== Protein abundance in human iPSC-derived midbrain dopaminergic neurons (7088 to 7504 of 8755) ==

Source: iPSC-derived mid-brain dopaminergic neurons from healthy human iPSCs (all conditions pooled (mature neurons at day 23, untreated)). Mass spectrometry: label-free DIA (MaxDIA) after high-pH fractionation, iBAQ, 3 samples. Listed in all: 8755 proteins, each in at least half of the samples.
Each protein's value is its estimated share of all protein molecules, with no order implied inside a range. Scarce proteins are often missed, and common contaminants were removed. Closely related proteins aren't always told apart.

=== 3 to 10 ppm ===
  A2ML1 [A8K2U0]
  ABCB1 [P08183]
  ABHD5 [Q8WTS1]
  ACAD10 [Q6JQN1]
  ACOXL [Q9NUZ1]
  ADCY5 [O95622]
  ADNP2 [Q6IQ32]
  AHNAK2 [Q8IVF2]
  AKAP11 [Q9UKA4]
  ALPL [P05186]
  AMOT [Q4VCS5]
  ANAPC10 [Q9UM13]
  AP5Z1 [O43299]
  ARHGEF33 [A8MVX0]
  ARHGEF4 [Q9NR80]
  ARK2N [Q96B23]
  ARNT [P27540]
  ARR3 [P36575]
  ATAD5 [Q96QE3]
  ATG101 [Q9BSB4]
  ATG14 [Q6ZNE5]
  ATP11B [Q9Y2G3]
  ATP2B3 [Q16720]
  ATP6V0A2 [Q9Y487]
  ATP6V0C [P27449]
  ATP7A [Q04656]
  ATRIP [Q8WXE1]
  B4GALNT4 [Q76KP1]
  B4GALT5 [O43286]
  B4GAT1 [O43505]
  BAG2 [O95816]
  BANP [Q8N9N5]
  BCL6B [Q8N143]
  BCORL1 [Q5H9F3]
  BID [P55957]
  BLTP1 [Q2LD37]
  BMP7 [P18075]
  BMPR1A [P36894]
  BMPR2 [Q13873]
  BRF1 [Q92994]
  BTBD8 [Q5XKL5]
  C1orf52 [Q8N6N3]
  C1QL3 [Q5VWW1]
  C2orf72 [A6NCS6]
  CAAP1 [Q9H8G2]
  CACNA1H [O95180]
  CACTIN [Q8WUQ7]
  CAMK1 [Q14012]
  CAMK2N1 [Q7Z7J9]
  CASD1 [Q96PB1]
  CBLN2/CBLN1 [Q8IUK8]
  CCDC117 [Q8IWD4]
  CCDC149 [Q6ZUS6]
  CCDC154 [A6NI56]
  CCNK [O75909]
  CCNL2 [Q96S94]
  CCNYL1 [Q8N7R7]
  CD55 [P08174]
  CDK2AP1 [O14519]
  CDK5R1 [Q15078]
  CELF6 [Q96J87]
  CEP104 [O60308]
  CEP135 [Q66GS9]
  CEP44 [Q9C0F1]
  CEP85 [Q6P2H3]
  CHD1 [O14646]
  CHD6 [Q8TD26]
  CHRM3 [P20309]
  CHRNA4 [P43681]
  CHSY1 [Q86X52]
  CIT [O14578]
  CLCN2 [P51788]
  CLK1 [P49759]
  CLK2 [P49760]
  COL26A1 [Q96A83]
  COMMD1 [Q8N668]
  CPNE5 [Q9HCH3]
  CPNE8 [Q86YQ8]
  CPQ [Q9Y646]
  CRY2 [Q49AN0]
  CRYBA1 [P05813]
  CSGALNACT2 [Q8N6G5]
  CSNK1G1 [Q9HCP0]
  CTSC [P53634]
  CUTC [Q9NTM9]
  DCAF6 [Q58WW2]
  DDX25 [Q9UHL0]
  DDX31 [Q9H8H2]
  DEAF1 [O75398]
  DENND6A [Q8IWF6]
  DEPTOR [Q8TB45]
  DGAT1 [A0A0A0MR74]
  DGKH [Q86XP1]
  DGKZ [Q13574]
  DHX34 [Q14147]
  DMD [P11532]
  DNAJA3 [Q96EY1]
  DOC2A [Q14183]
  DOCK6 [Q96HP0]
  DOK1 [Q99704]
  DPH7 [Q9BTV6]
  DROSHA [Q9NRR4]
  DTWD2 [Q8NBA8]
  DVL3 [Q92997]
  DZIP3 [Q86Y13]
  EAPP [Q56P03]
  EFS [O43281]
  EHHADH [Q08426]
  EHMT2 [Q96KQ7]
  EIF2AK3 [Q9NZJ5]
  ELOVL5 [Q9NYP7]
  EMILIN2 [Q9BXX0]
  EML3 [Q32P44]
  ENPP1 [P22413]
  ENTPD4 [Q9Y227]
  EPC2 [Q52LR7]
  ERCC8 [Q13216]
  ERGIC2 [Q96RQ1]
  ETV6 [P41212]
  EXT1 [Q16394]
  EZH1 [Q92800]
  FAM246A/FAM246B [A0A494C0Y3]
  FAM43A [Q8N2R8]
  FAM98C [Q17RN3]
  FBLN1 [P23142]
  FBXO28 [Q9NVF7]
  FBXO4 [Q9UKT5]
  FBXO44 [Q9H4M3]
  FEM1B [Q9UK73]
  FGD5 [Q6ZNL6]
  FJX1 [Q86VR8]
  FNIP2 [Q9P278]
  FRA10AC1 [Q70Z53]
  FRRS1L [Q9P0K9]
  FTCD [O95954]
  FTSJ1 [Q9UET6]
  FZD2 [Q14332]
  GABBR2 [O75899]
  GALNT13 [Q8IUC8]
  GARRE1 [O15063]
  GATM [P50440]
  GCC2 [Q8IWJ2]
  GDF5 [P43026]
  GINS2 [Q9Y248]
  GOSR1 [O95249]
  GPR162 [Q16538]
  GPR180 [Q86V85]
  GPRIN3 [Q6ZVF9]
  GPX3 [P22352]
  GRIN2D [O15399]
  GTF2H3 [Q13889]
  HAUS2 [Q9NVX0]
  HAUS6 [Q7Z4H7]
  HELZ2 [Q9BYK8]
  HIRIP3 [Q9BW71]
  HOXB3 [P14651]
  HPS3 [Q969F9]
  HSCB [Q8IWL3]
  HSP90AA4P [Q58FG1]
  HYDIN [Q4G0P3]
  IBTK [Q9P2D0]
  IFITM10 [A6NMD0]
  IL13RA2 [Q14627]
  INSR [P06213]
  INTS8 [Q75QN2]
  IPO11 [Q9UI26]
  IQCB1 [Q15051]
  IREB2 [P48200]
  ITGA2B [P08514]
  JMJD7 [P0C870]
  KAT2B [Q92831]
  KAT6A [Q92794]
  KAT8 [Q9H7Z6]
  KCNK10 [P57789]
  KCNT2 [Q6UVM3]
  KCTD3 [Q9Y597]
  KDM4A [O75164]
  KHDC4 [Q7Z7F0]
  KIF26B [Q2KJY2]
  KIF2C [Q99661]
  KLHL7 [Q8IXQ5]
  KMT2A [Q03164]
  KNDC1 [Q76NI1]
  LAGE3 [Q14657]
  LAMA1 [P25391]
  LCMT2 [O60294]
  LDB3 [O75112]
  LIN54 [Q6MZP7]
  LIPG [Q9Y5X9]
  LOC122526780 [A0A590UJ96]
  LUZP2 [Q86TE4]
  LYRM9 [A8MSI8]
  MAD2L1BP [Q15013]
  MAN1A2 [O60476]
  MAN1C1 [Q9NR34]
  MAN2A1 [Q16706]
  MAP7 [Q14244]
  MAPKBP1 [O60336]
  MARCHF1 [Q8TCQ1]
  MAU2 [Q9Y6X3]
  MBIP [Q9NS73]
  MBTPS1 [Q14703]
  MCM3AP [O60318]
  MDK [P21741]
  MEMO1 [Q9Y316]
  METTL1 [Q9UBP6]
  METTL21A [Q8WXB1]
  METTL6 [Q8TCB7]
  MEX3C [Q5U5Q3]
  MFSD6 [Q6ZSS7]
  MGA [Q8IWI9]
  MGAT4A [Q9UM21]
  MICOS13 [Q5XKP0]
  MIGA2 [Q7L4E1]
  MINDY2 [Q8NBR6]
  MLLT3 [P42568]
  MPDZ [O75970]
  MSRA [Q9UJ68]
  MTERF4 [Q7Z6M4]
  MTO1 [Q9Y2Z2]
  MYH3 [P11055]
  MYLK [Q15746]
  MYO7A [Q13402]
  NAALAD2 [Q9Y3Q0]
  NAT8L [Q8N9F0]
  NECTIN3 [Q9NQS3]
  NELL2 [Q99435]
  NEURL4 [Q96JN8]
  NFIB [O00712]
  NFX1 [Q12986]
  NLGN1 [Q8N2Q7]
  NLRP3 [Q96P20]
  NOL4 [O94818]
  NOXO1 [Q8NFA2]
  NR2F2 [P24468]
  NRXN3 [Q9Y4C0]
  NUDT18 [Q6ZVK8]
  NYAP1 [Q6ZVC0]
  OLFML2A [Q68BL7]
  OSBPL7 [Q9BZF2]
  OTUB2 [Q96DC9]
  OTUD4 [Q01804]
  PABIR1 [Q96E09]
  PAFAH2 [Q99487]
  PAG1 [Q9NWQ8]
  PANK3 [Q9H999]
  PARD3 [Q8TEW0]
  PARD6G [Q9BYG4]
  PARS2 [Q7L3T8]
  PAX2 [Q02962]
  PCDHA12 [Q9UN75]
  PCDHB14 [Q9Y5E9]
  PCGF2 [P35227]
  PCNT [O95613]
  PCTP [Q9UKL6]
  PEG3 [Q9GZU2]
  PELI2 [Q9HAT8]
  PHKA1 [P46020]
  PHLPP2 [Q6ZVD8]
  PI4K2B [Q8TCG2]
  PIGA [P37287]
  PIGM [Q9H3S5]
  PJA1 [Q8NG27]
  PKIB [Q9C010]
  PKLR [P30613]
  PLA2G6 [O60733]
  PLEKHG5 [O94827]
  PLXND1 [Q9Y4D7]
  PMF1 [Q6P1K2]
  POLA1 [P09884]
  POLR2M [Q6EEV4]
  POT1 [Q9NUX5]
  POU3F3 [P20264]
  PPCDC [Q96CD2]
  PPIAL4C/PPIAL4G [A0A0B4J2A2]
  PPP1R9A [Q9ULJ8]
  PPP2R2B [Q00005]
  PPP4R3B [Q5MIZ7]
  PRDM11 [A0A087WWZ6]
  PRDM16 [Q9HAZ2]
  PRIM2 [P49643]
  PRKRIP1 [Q9H875]
  PRMT7 [Q9NVM4]
  PRPS2 [P11908]
  PYGM [P11217]
  QSOX1 [O00391]
  R3HDM1 [Q15032]
  RAB3IL1 [Q8TBN0]
  RANGRF [Q9HD47]
  RAPGEF6 [Q8TEU7]
  REEP3 [Q6NUK4]
  REPIN1 [Q9BWE0]
  RERE [Q9P2R6]
  RHOBTB3 [O94955]
  RIMKLA [Q8IXN7]
  RIN1 [Q13671]
  RP9 [Q8TA86]
  RRP15 [Q9Y3B9]
  RTN4R [Q9BZR6]
  RUNX1T1 [Q06455]
  S100A8 [P05109]
  SAMD4A [Q9UPU9]
  SASS6 [Q6UVJ0]
  SCUBE1 [Q8IWY4]
  SEMA4G [Q9NTN9]
  SENP7 [Q9BQF6]
  SFXN4 [Q6P4A7]
  SGF29 [Q96ES7]
  SH3BP5L [Q7L8J4]
  SHANK3 [Q9BYB0]
  SHC2 [P98077]
  SHF [A0A8I5QJ71]
  SHPRH [Q149N8]
  SKIDA1 [Q1XH10]
  SLC24A3 [Q9HC58]
  SLC25A19 [Q9HC21]
  SLC39A11 [Q8N1S5]
  SLC44A1 [Q8WWI5]
  SLC49A4 [Q96SL1]
  SLC6A1 [P30531]
  SMARCA2 [P51531]
  SMC4 [Q9NTJ3]
  SNX25 [Q9H3E2]
  SOAT1 [P35610]
  SOX5 [P35711]
  SP2 [Q02086]
  SP3 [Q02447]
  SPAG1 [Q07617]
  SPEN [Q96T58]
  SPHK2 [Q9NRA0]
  SPIN3 [Q5JUX0]
  SPOCK3 [Q9BQ16]
  SPRY3 [O43610]
  SPTBN4 [Q9H254]
  SPTLC3 [Q9NUV7]
  SQOR [Q9Y6N5]
  SSX2IP [Q9Y2D8]
  ST3GAL1 [Q11201]
  STBD1 [O95210]
  STOML1 [Q9UBI4]
  STOX2 [Q9P2F5]
  STX10 [O60499]
  STX2 [P32856]
  SVOP [Q8N4V2]
  SZT2 [Q5T011]
  TAB3 [Q8N5C8]
  TADA3 [O75528]
  TAF1 [P21675]
  TAF9B [Q9HBM6]
  TAPBP [O15533]
  TATDN3 [Q17R31]
  TDRD7 [Q8NHU6]
  TFPI2 [P48307]
  THADA [Q6YHU6]
  TIGD2 [Q4W5G0]
  TIMM17B [O60830]
  TLK1 [Q9UKI8]
  TMEM160 [Q9NX00]
  TMEM165 [Q9HC07]
  TMEM179B [Q7Z7N9]
  TMEM209 [Q96SK2]
  TMEM63A [O94886]
  TNRC6A [Q8NDV7]
  TNS1 [Q9HBL0]
  TOGARAM2 [Q6ZUX3]
  TRABD [Q9H4I3]
  TRAK1 [Q9UPV9]
  TRHDE [Q9UKU6]
  TRIAP1 [O43715]
  TRIM23 [P36406]
  TRIM49 [P0CI25]
  TRIM9 [Q9C026]
  TRIP4 [Q15650]
  TRMT61A [Q96FX7]
  TRUB2 [O95900]
  TTC21B [Q7Z4L5]
  TTC39C [Q8N584]
  TUBA4A [P68366]
  TUBGCP4 [Q9UGJ1]
  TUBGCP5 [Q96RT8]
  TXNRD3 [Q86VQ6]
  TYW1/TYW1B [Q9NV66]
  UBN1 [Q9NPG3]
  UBXN2A [P68543]
  UBXN2B [Q14CS0]
  UGGT2 [Q9NYU1]
  UIMC1 [Q96RL1]
  UNC119 [Q13432]
  UTP6 [Q9NYH9]
  VPS13B [Q7Z7G8]
  VWA3A [A6NCI4]
  WDPCP [O95876]
  WDR25 [Q64LD2]
  WDR4 [P57081]
  WDR59 [Q6PJI9]
  WDSUB1 [Q8N9V3]
  WIPF1 [O43516]
  WRN [Q14191]
  XKR4 [Q5GH76]
  ZBTB38 [Q8NAP3]
  ZC3H12C [Q9C0D7]
  ZC3H7A [Q8IWR0]
  ZEB2 [O60315]
  ZFHX3 [Q15911]
  ZFP36L2 [P47974]
  ZFYVE26 [Q68DK2]
  ZGPAT [Q8N5A5]
  ZHX2 [Q9Y6X8]
  ZNF25 [P17030]
  ZNF280C [Q8ND82]
  ZNF580 [Q9UK33]
  ZNF652/ZBTB47 [Q9Y2D9]
  ZNF689 [Q96CS4]
  ZNF74 [Q16587]
  ZNF740 [Q8NDX6]
  ZNF787 [Q6DD87]
  ZNF865 [P0CJ78]